## rdgBbeta (Cytoplasmic phosphatidylinositol transfer protein 1) in Drosophila melanogaster

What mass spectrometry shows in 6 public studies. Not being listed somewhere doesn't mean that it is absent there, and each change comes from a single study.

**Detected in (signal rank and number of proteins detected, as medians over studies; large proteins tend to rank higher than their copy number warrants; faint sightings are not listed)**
* head — #2100 of 5300 (3 studies, 1800 to 2300)
* larva — #2300 of 5000 (1 study)
* prepupa — #3100 of 6900 (1 study)
* S2R+ cells — #2800 of 4200 (1 study)
* testis — #3300 of 5700 (1 study)